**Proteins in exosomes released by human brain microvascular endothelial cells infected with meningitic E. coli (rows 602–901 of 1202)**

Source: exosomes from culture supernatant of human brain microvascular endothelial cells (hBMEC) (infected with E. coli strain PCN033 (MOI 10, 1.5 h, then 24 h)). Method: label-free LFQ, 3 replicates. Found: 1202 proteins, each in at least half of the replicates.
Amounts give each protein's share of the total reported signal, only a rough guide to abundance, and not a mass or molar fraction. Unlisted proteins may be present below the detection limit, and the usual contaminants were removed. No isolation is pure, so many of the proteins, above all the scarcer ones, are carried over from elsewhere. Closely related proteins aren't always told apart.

MT1X/MT2A/MT1G – Metallothionein-1X; 130 ppm
ASNS – Asparagine synthetase [glutamine-hydrolyzing]; 130 ppm, seen in 2 of 3
ARCN1 – Coatomer subunit delta; 130 ppm, known location: cytoplasm and Golgi
RPL31 – Large ribosomal subunit protein eL31; 130 ppm, known location: cytoplasm
CORO1C – Coronin-1C; 130 ppm, known location: cell membrane and cell projection
ARL8B – ADP-ribosylation factor-like protein 8B; 130 ppm, known location: late endosome membrane and lysosome
KRAS – GTPase KRas; 130 ppm, known location: cell membrane and endomembrane system
SYPL1 – Synaptophysin-like protein 1; 130 ppm, known location: cytoplasmic vesicle membrane and melanosome
RALY – RNA-binding protein Raly; 130 ppm, known location: nucleus
PFKL – ATP-dependent 6-phosphofructokinase, liver type; 130 ppm, known location: cytoplasm
HNRNPUL1 – Heterogeneous nuclear ribonucleoprotein U-like protein 1; 130 ppm, known location: nucleus
ITGA2 – Integrin alpha-2; 120 ppm, known location: membrane
NSUN2 – RNA cytosine C(5)-methyltransferase NSUN2; 120 ppm, known location: nucleus and nucleolus
MCM4 – DNA replication licensing factor MCM4; 120 ppm, seen in 2 of 3, known location: nucleus and chromosome
PDIA3 – Protein disulfide-isomerase A3; 120 ppm, known location: endoplasmic reticulum and melanosome
SYNGR2 – Synaptogyrin-2; 120 ppm, seen in 2 of 3, known location: cytoplasmic vesicle membrane and cytoplasmic vesicle
ABCF2 – ATP-binding cassette sub-family F member 2; 120 ppm
ADAM9 – Disintegrin and metalloproteinase domain-containing protein 9; 120 ppm, known location: cell membrane and secreted
HGS – Hepatocyte growth factor-regulated tyrosine kinase substrate; 120 ppm, known location: cytoplasm and early endosome membrane
PA2G4 – Proliferation-associated protein 2G4; 120 ppm, known location: cytoplasm and nucleus
RNH1 – Ribonuclease inhibitor; 120 ppm, known location: cytoplasm and nucleus
CASK – Peripheral plasma membrane protein CASK; 120 ppm, known location: nucleus and cytoplasm
GOLGA7 – Golgin subfamily A member 7; 120 ppm, known location: Golgi
SUB1 – Activated RNA polymerase II transcriptional coactivator p15; 120 ppm, known location: nucleus
NMT1 – Glycylpeptide N-tetradecanoyltransferase 1; 120 ppm, known location: cytoplasm and cytosol
RDX – Radixin; 120 ppm, known location: cell membrane and cytoplasm
DDX3X/DDX3Y – ATP-dependent RNA helicase DDX3X; 120 ppm, known location: cell membrane and nucleus
RPL9 – Large ribosomal subunit protein uL6; 120 ppm, known location: cytoplasm
KHDRBS1 – KH domain-containing, RNA-binding, signal transduction-associated protein 1; 120 ppm, seen in 2 of 3, known location: nucleus and cytoplasm
PPP1R7 – Protein phosphatase 1 regulatory subunit 7; 120 ppm, seen in 2 of 3, known location: nucleus
WDR1 – WD repeat-containing protein 1; 120 ppm, known location: cytoplasm and cytoskeleton
QARS1 – Glutamine--tRNA ligase; 120 ppm, known location: cytoplasm and cytosol
TGFBI – Transforming growth factor-beta-induced protein ig-h3; 110 ppm, seen in 2 of 3, known location: secreted and extracellular space
TM9SF2 – Transmembrane 9 superfamily member 2; 110 ppm, seen in 2 of 3, known location: endosome membrane and Golgi
EIF3I – Eukaryotic translation initiation factor 3 subunit I; 110 ppm, known location: cytoplasm
NOP58 – Nucleolar protein 58; 110 ppm, known location: nucleus and nucleolus
ABI1 – Abl interactor 1; 110 ppm, known location: cytoplasm and nucleus
VTA1 – Vacuolar protein sorting-associated protein VTA1 homolog; 110 ppm, known location: cytoplasm and endosome membrane
RHOG – Rho-related GTP-binding protein RhoG; 110 ppm, known location: cell membrane
FKBP4 – Peptidyl-prolyl cis-trans isomerase FKBP4; 110 ppm, known location: cytoplasm and cytosol
VPS4B – Vacuolar protein sorting-associated protein 4B; 110 ppm, known location: late endosome membrane
ARF5 – ADP-ribosylation factor 5; 110 ppm, known location: Golgi and cytoplasm
FABP5 – Fatty acid-binding protein 5; 110 ppm, known location: cytoplasm and nucleus
STX4 – Syntaxin-4; 110 ppm, known location: cell membrane and cell projection
ITGB3 – Integrin beta-3; 110 ppm, seen in 2 of 3, known location: cell membrane and cell projection
DNPEP – Aspartyl aminopeptidase; 110 ppm, known location: cytoplasm
ECE1 – Endothelin-converting enzyme 1; 110 ppm, known location: cell membrane
IGF2R – Cation-independent mannose-6-phosphate receptor; 110 ppm, known location: Golgi and endosome membrane
TOP2A – DNA topoisomerase 2-alpha; 110 ppm, known location: cytoplasm and nucleus
NPEPPS – Puromycin-sensitive aminopeptidase; 110 ppm, known location: cytoplasm and cytosol
SRC – Proto-oncogene tyrosine-protein kinase Src; 110 ppm, known location: cell membrane and mitochondrion
PSME3 – Proteasome activator complex subunit 3; 110 ppm, known location: nucleus and cytoplasm
ALDH9A1 – 4-trimethylaminobutyraldehyde dehydrogenase; 110 ppm, known location: cytoplasm and cytosol
EIF3D – Eukaryotic translation initiation factor 3 subunit D; 110 ppm, known location: cytoplasm
ITCH – E3 ubiquitin-protein ligase Itchy homolog; 110 ppm, known location: cell membrane and cytoplasm
UGDH – UDP-glucose 6-dehydrogenase; 110 ppm
VAMP3/VAMP2 – Vesicle-associated membrane protein 3; 110 ppm, known location: early endosome membrane and recycling endosome membrane
EIF3E – Eukaryotic translation initiation factor 3 subunit E; 110 ppm, known location: cytoplasm and nucleus
CSNK2B – Casein kinase II subunit beta; 110 ppm, known location: nucleus
OLA1 – Obg-like ATPase 1; 100 ppm, known location: cytoplasm and nucleus
SLC38A1 – Sodium-coupled neutral amino acid symporter 1; 100 ppm, known location: cell membrane
MINK1 – Misshapen-like kinase 1; 100 ppm, known location: cytoplasm and postsynaptic density
AP2A1 – AP-2 complex subunit alpha-1; 100 ppm, known location: cell membrane and membrane
APEH – Acylamino-acid-releasing enzyme; 100 ppm, known location: cytoplasm
GPRC5C – G-protein coupled receptor family C group 5 member C; 100 ppm, known location: cell membrane and cytoplasmic vesicle membrane
DERA – Deoxyribose-phosphate aldolase; 100 ppm, known location: cytoplasm and cytoplasmic granule
KRT7 – Keratin, type II cytoskeletal 7; 100 ppm, known location: cytoplasm
IGF2BP1 – Insulin-like growth factor 2 mRNA-binding protein 1; 100 ppm, known location: nucleus and cytoplasm
USP9X – Ubiquitin carboxyl-terminal hydrolase 9X; 100 ppm, seen in 2 of 3, known location: cytoplasm and cytosol
EIF3F – Eukaryotic translation initiation factor 3 subunit F; 100 ppm, seen in 2 of 3, known location: cytoplasm
COL7A1 – Collagen alpha-1(VII) chain; 100 ppm, seen in 2 of 3, known location: secreted and extracellular space
PPA1 – Inorganic pyrophosphatase; 100 ppm, known location: cytoplasm
STMN1 – Stathmin; 100 ppm, known location: cytoplasm and cytoskeleton
AP1G1 – AP-1 complex subunit gamma-1; 99 ppm, known location: Golgi and cytoplasmic vesicle
HP1BP3 – Heterochromatin protein 1-binding protein 3; 98 ppm, known location: nucleus and chromosome
SF3A3 – Splicing factor 3A subunit 3; 98 ppm, known location: nucleus
DKFZp686M0430 – Uncharacterized protein DKFZp686M0430; 98 ppm
SH3GL1 – Endophilin-A2; 98 ppm, known location: cytoplasm and early endosome membrane
SAMHD1 – Deoxynucleoside triphosphate triphosphohydrolase SAMHD1; 97 ppm, seen in 2 of 3, known location: nucleus and chromosome
UBR4 – E3 ubiquitin-protein ligase UBR4; 97 ppm, known location: cytoplasm and cytoskeleton
EIF2S1 – Eukaryotic translation initiation factor 2 subunit 1; 96 ppm, known location: cytoplasm and stress granule
JAK1 – Tyrosine-protein kinase JAK1; 96 ppm, known location: endomembrane system
GSTP1 – Glutathione S-transferase P; 96 ppm, known location: cytoplasm and mitochondrion
PRPF40A – Pre-mRNA-processing factor 40 homolog A; 96 ppm, seen in 2 of 3, known location: nucleus
SCAMP3 – Secretory carrier-associated membrane protein 3; 96 ppm, known location: membrane
LRRN4 – Leucine-rich repeat neuronal protein 4; 96 ppm, seen in 2 of 3, known location: membrane
CTNNB1 – Catenin beta-1; 94 ppm, known location: cytoplasm and nucleus
GLG1 – Golgi apparatus protein 1; 94 ppm, known location: Golgi and cytoplasm
CD82 – CD82 antigen; 94 ppm, known location: cell membrane and cytoplasmic vesicle
SNAP23 – Synaptosomal-associated protein 23; 94 ppm, known location: cell membrane and synapse
GLUD1/GLUD2 – Glutamate dehydrogenase 1, mitochondrial; 93 ppm, known location: mitochondrion and endoplasmic reticulum
ALCAM – CD166 antigen; 93 ppm, known location: cell membrane and cell projection
APRT – Adenine phosphoribosyltransferase; 92 ppm, known location: cytoplasm
YBX1 – Y-box-binding protein 1; 92 ppm, known location: cytoplasm and nucleus
H2AX – Histone H2AX; 91 ppm, seen in 2 of 3, known location: nucleus and chromosome
FAM98B – Protein FAM98B; 91 ppm, seen in 2 of 3, known location: nucleus and cytoplasm
CAPNS1 – Calpain small subunit 1; 90 ppm, known location: cytoplasm and cell membrane
BICD2 – Protein bicaudal D homolog 2; 90 ppm, seen in 2 of 3, known location: Golgi and cytoplasm
APOBEC3C – DNA dC->dU-editing enzyme APOBEC-3C; 90 ppm, known location: nucleus and cytoplasm
UBE2V1/UBE2V2 – Ubiquitin-conjugating enzyme E2 variant 1; 90 ppm, known location: nucleus
FARSA – Phenylalanine--tRNA ligase alpha subunit; 90 ppm, known location: cytoplasm
MEAK7 – MTOR-associated protein MEAK7; 89 ppm, known location: membrane and cytoplasm
PODXL – Podocalyxin; 89 ppm, known location: apical cell membrane and cell projection
VPS37C – Vacuolar protein sorting-associated protein 37C; 88 ppm, known location: late endosome membrane
SRM – Spermidine synthase; 88 ppm
HNRNPUL2 – Heterogeneous nuclear ribonucleoprotein U-like protein 2; 87 ppm, seen in 2 of 3, known location: nucleus
DCBLD2 – Discoidin, CUB and LCCL domain-containing protein 2; 87 ppm, known location: membrane
MOV10 – Helicase MOV-10; 87 ppm, known location: cytoplasm and p-body
UTRN – Utrophin; 86 ppm, known location: postsynaptic cell membrane and cytoplasm
CLDND1 – Claudin domain-containing protein 1; 86 ppm
ADGRG6 – Adhesion G-protein coupled receptor G6; 85 ppm, seen in 2 of 3, known location: cell membrane
CAV2 – Caveolin-2; 85 ppm, known location: nucleus and cytoplasm
YARS1 – Tyrosine--tRNA ligase, cytoplasmic; 85 ppm, known location: cytoplasm and nucleus
LAMC2 – Laminin subunit gamma-2; 85 ppm, known location: secreted and extracellular space
RPLP1 – Large ribosomal subunit protein P1; 84 ppm, seen in 2 of 3
PAK4 – Serine/threonine-protein kinase PAK 4; 84 ppm, known location: cytoplasm
TPT1 – Translationally-controlled tumor protein; 84 ppm, known location: cytoplasm
MDH1 – Malate dehydrogenase, cytoplasmic; 84 ppm, known location: cytoplasm and cytosol
ADH5 – Alcohol dehydrogenase class-3; 83 ppm, known location: cytoplasm
PACSIN2 – Protein kinase C and casein kinase substrate in neurons protein 2; 83 ppm, known location: cytoplasm and cytoskeleton
PLCB4 – 1-phosphatidylinositol 4,5-bisphosphate phosphodiesterase beta-4; 83 ppm, seen in 2 of 3, known location: cell membrane
ALDH16A1 – Aldehyde dehydrogenase family 16 member A1; 83 ppm
H2AZ2/H2AZ1 – Histone H2A.V; 83 ppm, seen in 2 of 3, known location: nucleus and chromosome
KPNA2 – Importin subunit alpha-1; 82 ppm, known location: cytoplasm and nucleus
ITGB5 – Integrin beta-5; 81 ppm, known location: cell membrane
SRGAP2/SRGAP2B – SLIT-ROBO Rho GTPase-activating protein 2; 81 ppm, known location: cell membrane and cell projection
TTLL12 – Tubulin--tyrosine ligase-like protein 12; 81 ppm, known location: cytoplasm and midbody
CD40 – Tumor necrosis factor receptor superfamily member 5; 81 ppm, known location: cell membrane and secreted
ITGB4 – Integrin beta-4; 81 ppm, seen in 2 of 3, known location: cell membrane and cell junction
UBA2 – SUMO-activating enzyme subunit 2; 80 ppm, known location: cytoplasm and nucleus
SCAMP4 – Secretory carrier-associated membrane protein 4; 79 ppm, known location: membrane
PYCR3 – Pyrroline-5-carboxylate reductase 3; 79 ppm, known location: cytoplasm
CANX – Calnexin; 79 ppm, known location: endoplasmic reticulum and mitochondrion
PARK7 – Parkinson disease protein 7; 78 ppm, known location: cell membrane and cytoplasm
NANS – N-acetylneuraminate-9-phosphate synthase; 78 ppm
WDR77 – Methylosome protein WDR77; 78 ppm, known location: nucleus and cytoplasm
RAB18 – Ras-related protein Rab-18; 76 ppm, known location: endoplasmic reticulum and Golgi
ILK – Scaffold protein ILK; 76 ppm, known location: cell junction and focal adhesion
VPS26A – Vacuolar protein sorting-associated protein 26A; 76 ppm, known location: cytoplasm and endosome membrane
DYNC1I2 – Cytoplasmic dynein 1 intermediate chain 2; 76 ppm, known location: cytoplasm and cytoskeleton
KIF11 – Kinesin-like protein KIF11; 75 ppm, known location: cytoplasm and cytoskeleton
SF3B6 – Splicing factor 3B subunit 6; 75 ppm, known location: nucleus
SCARB2 – Lysosome membrane protein 2; 75 ppm, known location: lysosome
HNRNPA3 – Heterogeneous nuclear ribonucleoprotein A3; 75 ppm, known location: nucleus
ACOT7 – Cytosolic acyl coenzyme A thioester hydrolase; 74 ppm, known location: cytoplasm and cytosol
HDAC2 – Histone deacetylase 2; 74 ppm, seen in 2 of 3, known location: nucleus and cytoplasm
DDB1 – DNA damage-binding protein 1; 73 ppm, known location: cytoplasm and nucleus
RBM25 – RNA-binding protein 25; 73 ppm, seen in 2 of 3, known location: nucleus and cytoplasm
ITM2C – Integral membrane protein 2C; 73 ppm, known location: lysosome and cell membrane
HSPG2 – Basement membrane-specific heparan sulfate proteoglycan core protein; 73 ppm, known location: secreted and extracellular space
H3BN98 – 40S ribosomal protein S15a; 73 ppm
FARSB – Phenylalanine--tRNA ligase beta subunit; 72 ppm, known location: cytoplasm
RFTN1 – Raftlin; 72 ppm, known location: cell membrane and cytoplasm
BLMH – Bleomycin hydrolase; 72 ppm, known location: cytoplasm and cytoplasmic granule
TNFAIP2 – Tumor necrosis factor alpha-induced protein 2; 72 ppm
SFPQ – Splicing factor, proline- and glutamine-rich; 72 ppm, seen in 2 of 3, known location: nucleus and cytoplasm
SSB – Lupus La protein; 71 ppm, seen in 2 of 3, known location: nucleus
MCM7 – DNA replication licensing factor MCM7; 70 ppm, seen in 2 of 3, known location: nucleus and chromosome
RHEB – GTP-binding protein Rheb; 70 ppm, known location: endomembrane system and lysosome
BZW1 – eIF5-mimic protein 2; 70 ppm
DIP2B – Disco-interacting protein 2 homolog B; 70 ppm, known location: cell projection and dendrite
ENG – Endoglin; 69 ppm, known location: cell membrane
CAT – Catalase; 69 ppm, seen in 2 of 3, known location: peroxisome
DLG1 – Disks large homolog 1; 68 ppm, known location: cell membrane and basolateral cell membrane
NOP56 – Nucleolar protein 56; 67 ppm, known location: nucleus and nucleolus
CBS – Cystathionine beta-synthase; 67 ppm, known location: cytoplasm and nucleus
SF3B2 – Splicing factor 3B subunit 2; 66 ppm, known location: nucleus
STXBP3 – Syntaxin-binding protein 3; 66 ppm, known location: cytoplasm and cytosol
SF3B5 – Splicing factor 3B subunit 5; 66 ppm, seen in 2 of 3, known location: nucleus
AP1M1 – AP-1 complex subunit mu-1; 65 ppm, known location: Golgi and cytoplasmic vesicle
HNRNPA1 – Heterogeneous nuclear ribonucleoprotein A1; 65 ppm, known location: nucleus and cytoplasm
P4HB – Protein disulfide-isomerase; 65 ppm, known location: endoplasmic reticulum and melanosome
TNPO1 – Transportin-1; 65 ppm, known location: cytoplasm and nucleus
PSMD4 – 26S proteasome non-ATPase regulatory subunit 4; 64 ppm
HNRNPD – Heterogeneous nuclear ribonucleoprotein D0; 64 ppm, known location: nucleus and cytoplasm
SMC3 – Structural maintenance of chromosomes protein 3; 64 ppm, known location: nucleus and chromosome
RANGAP1 – Ran GTPase-activating protein 1; 64 ppm, known location: cytoplasm and nucleus
REEP5 – Receptor expression-enhancing protein 5; 64 ppm, known location: endoplasmic reticulum and sarcoplasmic reticulum membrane
PLEKHB2 – Pleckstrin homology domain-containing family B member 2; 64 ppm, seen in 2 of 3, known location: recycling endosome membrane
SRP68 – Signal recognition particle subunit SRP68; 64 ppm, seen in 2 of 3, known location: cytoplasm and nucleus
LLGL1 – Lethal(2) giant larvae protein homolog 1; 64 ppm, known location: early endosome membrane and Golgi
PTBP1 – Polypyrimidine tract-binding protein 1; 63 ppm, known location: nucleus
TMED10 – Transmembrane emp24 domain-containing protein 10; 63 ppm, known location: endoplasmic reticulum and Golgi
SRRM2 – Serine/arginine repetitive matrix protein 2; 63 ppm, seen in 2 of 3, known location: nucleus
ESAM – Endothelial cell-selective adhesion molecule; 63 ppm, seen in 2 of 3, known location: cell junction and adherens junction
ATP5F1A – ATP synthase F(1) complex subunit alpha, mitochondrial; 62 ppm, known location: mitochondrion and cell membrane
USP5 – Ubiquitin carboxyl-terminal hydrolase 5; 62 ppm, known location: cytoplasm and stress granule
ATP6V1A – V-type proton ATPase catalytic subunit A; 62 ppm, known location: cytoplasm and cytosol
DNM2 – Dynamin-2; 62 ppm, known location: cytoplasm and cytoskeleton
RSL1D1 – Ribosomal L1 domain-containing protein 1; 61 ppm, known location: nucleus and nucleolus
UEVLD – Ubiquitin-conjugating enzyme E2 variant 3; 61 ppm
PVR – Poliovirus receptor; 61 ppm, known location: cell membrane and secreted
CYB5B – Cytochrome b5 type B; 60 ppm, seen in 2 of 3, known location: mitochondrion
NPTN – Neuroplastin; 60 ppm, known location: cell membrane and postsynaptic density
CD46 – Membrane cofactor protein; 60 ppm, known location: cytoplasmic vesicle and secretory vesicle
GSPT1/GSPT2 – Eukaryotic peptide chain release factor GTP-binding subunit ERF3A; 60 ppm
EIF5B – Eukaryotic translation initiation factor 5B; 59 ppm, known location: cytoplasm
UBTD1/UBTD2 – Ubiquitin domain-containing protein 1; 58 ppm
CD47 – Leukocyte surface antigen CD47; 58 ppm, seen in 2 of 3, known location: cell membrane
HINT1 – Adenosine 5'-monophosphoramidase HINT1; 58 ppm, seen in 2 of 3, known location: cytoplasm and nucleus
NOP2 – 28S rRNA (cytosine(4447)-C(5))-methyltransferase; 58 ppm, known location: nucleus and nucleolus
ROR1 – Inactive tyrosine-protein kinase transmembrane receptor ROR1; 58 ppm, seen in 2 of 3, known location: membrane and cell projection
CLDN11 – Claudin-11; 58 ppm, known location: cell junction and tight junction
EIF4G1 – Eukaryotic translation initiation factor 4 gamma 1; 57 ppm, known location: cytoplasm and nucleus
SEPTIN6 – Septin-6; 57 ppm, seen in 2 of 3, known location: cytoplasm and cytoskeleton
AP2A2 – AP-2 complex subunit alpha-2; 57 ppm, known location: cell membrane and membrane
HPRT1 – Hypoxanthine-guanine phosphoribosyltransferase; 57 ppm, known location: cytoplasm
ANKFY1 – Rabankyrin-5; 56 ppm, seen in 2 of 3, known location: cytoplasm and endosome membrane
SCAMP1 – Secretory carrier-associated membrane protein 1; 56 ppm, known location: Golgi and recycling endosome membrane
SRSF7 – Serine/arginine-rich splicing factor 7; 56 ppm, seen in 2 of 3, known location: nucleus and cytoplasm
VAMP8 – Vesicle-associated membrane protein 8; 56 ppm, known location: lysosome and early endosome membrane
RRM1 – Ribonucleoside-diphosphate reductase large subunit; 55 ppm, known location: cytoplasm
L1CAM – Neural cell adhesion molecule L1; 55 ppm, known location: cell membrane and cell projection
DBN1 – Drebrin; 55 ppm, known location: cytoplasm and cell projection
MYO6 – Unconventional myosin-VI; 55 ppm, known location: Golgi and nucleus
CD70 – CD70 antigen; 55 ppm, seen in 2 of 3, known location: cell membrane
STX7 – Syntaxin-7; 55 ppm, known location: early endosome membrane
TARDBP – TAR DNA-binding protein 43; 55 ppm, seen in 2 of 3, known location: nucleus and cytoplasm
IDH1 – Isocitrate dehydrogenase [NADP] cytoplasmic; 54 ppm, known location: cytoplasm and cytosol
DYNLL1/DYNLL2 – Dynein light chain 1, cytoplasmic; 54 ppm, known location: cytoplasm and cytoskeleton
HSPA9 – Stress-70 protein, mitochondrial; 54 ppm, known location: mitochondrion and nucleus
U2AF1/U2AF1L4 – Splicing factor U2AF 35 kDa subunit; 54 ppm, seen in 2 of 3, known location: nucleus
SLC52A2 – Solute carrier family 52, riboflavin transporter, member 2; 54 ppm, known location: cell membrane
ANP32E – Acidic leucine-rich nuclear phosphoprotein 32 family member E; 54 ppm, seen in 2 of 3, known location: cytoplasm and nucleus
EIF5 – Eukaryotic translation initiation factor 5; 53 ppm, known location: cytoplasm
MTPN – Myotrophin; 53 ppm, known location: cytoplasm and nucleus
GFPT1 – Glutamine--fructose-6-phosphate aminotransferase [isomerizing] 1; 52 ppm, seen in 2 of 3
GYS1 – Glycogen [starch] synthase, muscle; 52 ppm
MAT2A – S-adenosylmethionine synthase isoform type-2; 52 ppm
SNRPN/SNRPB – Small nuclear ribonucleoprotein-associated protein N; 52 ppm, seen in 2 of 3, known location: nucleus
ACTL6A – Actin-like protein 6A; 51 ppm, known location: nucleus
EIF3M – Eukaryotic translation initiation factor 3 subunit M; 51 ppm, seen in 2 of 3, known location: cytoplasm
NF2 – Merlin; 51 ppm, known location: cell projection and filopodium membrane
G3BP1 – Ras GTPase-activating protein-binding protein 1; 51 ppm, seen in 2 of 3, known location: cytoplasm and cytosol
ARL3 – ADP-ribosylation factor-like protein 3; 51 ppm, known location: Golgi and cytoplasm
SLC25A6/SLC25A5/SLC25A4 – ADP/ATP translocase 3; 51 ppm, seen in 2 of 3, known location: mitochondrion and membrane
TOR1B – Torsin-1B; 51 ppm, known location: endoplasmic reticulum and nucleus
PRPS1/PRPS1L1 – Ribose-phosphate pyrophosphokinase 1; 50 ppm
SEC22B – Vesicle-trafficking protein SEC22b; 50 ppm, known location: endoplasmic reticulum and Golgi
DNAJC5 – DnaJ homolog subfamily C member 5; 50 ppm, known location: cytoplasm and cytosol
SNRPD2 – Small nuclear ribonucleoprotein Sm D2; 50 ppm, seen in 2 of 3, known location: cytoplasm and cytosol
TUBA4A – Tubulin alpha-4A chain; 50 ppm, known location: cytoplasm and cytoskeleton
AP3B1 – AP-3 complex subunit beta-1; 50 ppm, seen in 2 of 3, known location: cytoplasmic vesicle and clathrin-coated vesicle membrane
CSNK2A2 – Casein kinase II subunit alpha'; 49 ppm, known location: nucleus and cytoplasm
MCM6 – DNA replication licensing factor MCM6; 49 ppm, known location: nucleus and chromosome
CD99 – CD99 antigen; 49 ppm, known location: membrane
SLC39A6 – Zinc transporter ZIP6; 49 ppm, known location: cell membrane and cell projection
SLC30A1 – Proton-coupled zinc antiporter SLC30A1; 49 ppm, known location: cell membrane and basolateral cell membrane
COL4A1/COL4A5 – Collagen alpha-1(IV) chain; 49 ppm, known location: secreted and extracellular space
UBE2M – NEDD8-conjugating enzyme Ubc12; 49 ppm
COPE – Coatomer subunit epsilon; 49 ppm, known location: cytoplasm and Golgi
CYRIB – CYFIP-related Rac1 interactor B; 48 ppm, seen in 2 of 3, known location: membrane and mitochondrion
SLC2A3/SLC2A14 – Solute carrier family 2, facilitated glucose transporter member 3; 48 ppm, known location: cell membrane and perikaryon
SEC13 – Protein SEC13 homolog; 48 ppm, seen in 2 of 3, known location: cytoplasmic vesicle and copii-coated vesicle membrane
SCRIB – Protein scribble homolog; 48 ppm, known location: cell membrane and cell junction
PTPRA – Receptor-type tyrosine-protein phosphatase alpha; 47 ppm, known location: cell membrane and cell junction
EIF3H – Eukaryotic translation initiation factor 3 subunit H; 47 ppm, known location: cytoplasm
SUMO2/SUMO4/SUMO3 – Small ubiquitin-related modifier 2; 47 ppm, known location: nucleus and pml body
SORT1 – Sortilin; 47 ppm, seen in 2 of 3, known location: Golgi and endosome membrane
SF3A1 – Splicing factor 3A subunit 1; 47 ppm, known location: nucleus
CAPRIN1 – Caprin-1; 46 ppm, known location: cytoplasm and cytoplasmic ribonucleoprotein granule
FERMT1 – Fermitin family homolog 1; 46 ppm, known location: cytoplasm and cytoskeleton
RAB21 – Ras-related protein Rab-21; 46 ppm, known location: endoplasmic reticulum and Golgi
TALDO1 – Transaldolase; 46 ppm, seen in 2 of 3, known location: nucleus and cytoplasm
COPS6 – COP9 signalosome complex subunit 6; 46 ppm, seen in 2 of 3, known location: nucleus and cytoplasm
NCBP1 – Nuclear cap-binding protein subunit 1; 46 ppm, seen in 2 of 3, known location: nucleus and cytoplasm
PCMT1 – Protein-L-isoaspartate(D-aspartate) O-methyltransferase; 46 ppm, known location: cytoplasm and cytosol
ELOC – Elongin-C; 46 ppm, known location: nucleus
TMSB4X – Thymosin beta-4; 46 ppm, seen in 2 of 3, known location: cytoplasm and cytoskeleton
PKP2 – Plakophilin-2; 46 ppm, known location: nucleus and cell junction
TINAGL1 – Tubulointerstitial nephritis antigen-like; 45 ppm, seen in 2 of 3, known location: secreted
TXNRD1 – Thioredoxin reductase 1, cytoplasmic; 45 ppm
TFG – Protein TFG; 45 ppm, seen in 2 of 3, known location: endoplasmic reticulum
TRIP13 – Pachytene checkpoint protein 2 homolog; 45 ppm
DBI – Acyl-CoA-binding protein; 45 ppm, seen in 2 of 3, known location: endoplasmic reticulum and Golgi
TRIM25 – E3 ubiquitin/ISG15 ligase TRIM25; 45 ppm, known location: cytoplasm and stress granule
PPP6C – Serine/threonine-protein phosphatase 6 catalytic subunit; 45 ppm, known location: mitochondrion and cytoplasm
PLIN3 – Perilipin-3; 45 ppm, known location: lipid droplet and endosome membrane
TMBIM1 – Protein lifeguard 3; 45 ppm, known location: membrane and lysosome
RPL36A/RPL36AL – Large ribosomal subunit protein eL42; 45 ppm, known location: cytoplasm
MYH10 – Myosin-10; 44 ppm, known location: cell projection and lamellipodium
RAB8A – Ras-related protein Rab-8A; 44 ppm, seen in 2 of 3, known location: cell membrane and Golgi
DKK1 – Dickkopf-related protein 1; 44 ppm, seen in 2 of 3, known location: secreted
PRKAG1 – 5'-AMP-activated protein kinase subunit gamma-1; 44 ppm
NCAPD2 – Condensin complex subunit 1; 44 ppm, known location: nucleus and cytoplasm
EVA1A – Protein eva-1 homolog A; 44 ppm, seen in 2 of 3, known location: endoplasmic reticulum and lysosome
UBE2N/UBE2NL – Ubiquitin-conjugating enzyme E2 N; 43 ppm, seen in 2 of 3, known location: nucleus and cytoplasm
COCH – Cochlin; 43 ppm, seen in 2 of 3, known location: secreted and extracellular space
PLCB3 – 1-phosphatidylinositol 4,5-bisphosphate phosphodiesterase beta-3; 43 ppm, known location: cytoplasm and membrane
NCAPG – Condensin complex subunit 3; 43 ppm, known location: nucleus and cytoplasm
AP1B1 – AP-1 complex subunit beta-1; 42 ppm, seen in 2 of 3, known location: Golgi and cytoplasmic vesicle
CYB5R3 – NADH-cytochrome b5 reductase 3; 42 ppm, seen in 2 of 3, known location: endoplasmic reticulum and mitochondrion
STEAP3 – Metalloreductase STEAP3; 42 ppm, seen in 2 of 3, known location: endosome membrane
RCC1 – Regulator of chromosome condensation; 42 ppm, seen in 2 of 3, known location: nucleus and chromosome
CDH2 – Cadherin-2; 42 ppm, seen in 2 of 3, known location: cell membrane and sarcolemma
PHLDA1 – Pleckstrin homology-like domain family A member 1; 41 ppm, seen in 2 of 3, known location: cytoplasm and cytoplasmic vesicle
SLC35B2 – Adenosine 3'-phospho 5'-phosphosulfate transporter 1; 41 ppm, known location: Golgi
RAB23 – Ras-related protein Rab-23; 41 ppm, known location: cell membrane and cytoplasm
IGSF3 – Immunoglobulin superfamily member 3; 41 ppm, known location: membrane
SNRPB2 – U2 small nuclear ribonucleoprotein B''; 41 ppm, known location: nucleus